**PFD6 – Prefoldin subunit 6, Arabidopsis thaliana [Q2HIK4]**

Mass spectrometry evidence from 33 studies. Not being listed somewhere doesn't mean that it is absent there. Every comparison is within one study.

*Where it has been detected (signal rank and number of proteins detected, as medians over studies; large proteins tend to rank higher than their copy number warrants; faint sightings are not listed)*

  root [rank 1800 of 6600 (5 studies, 1100 to 3100)]
  cultured cells [rank 1400 of 3500 (3 studies, 1100 to 1700)]
  leaf epidermis [rank 1500 of 3700 (1 study)]
  shoot [rank 1900 of 5200 (4 studies, 580 to 3900)]
  dry seed [rank 1500 of 2800 (1 study)]
  seedling [rank 2100 of 4500 (12 studies, middle half 1700 to 2400)]
  leaf [rank 1800 of 3300 (2 studies, 1100 to 2500)]
  whole plant [rank 2200 of 4600 (5 studies, 900 to 3200)]
  cell suspension culture [rank 2400 of 4800 (1 study)]
  rosette [rank 2600 of 4600 (2 studies, 2400 to 2700)]

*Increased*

  gun1-101 clpc1 double mutant (20 days) vs wild type (11 days) [seedlings of Arabidopsis thaliana Col-0]: 1.6× (n=3)
  nitrogen starvation vs control with nitrogen, in atg5 knockout [Arabidopsis thaliana plants]: 1.5× (n=4)

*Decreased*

  150 mM NaCl for 2 days vs untreated, in Col-0 [seedlings of Arabidopsis thaliana Col-0]: quantified only in Col-0 control (n=3)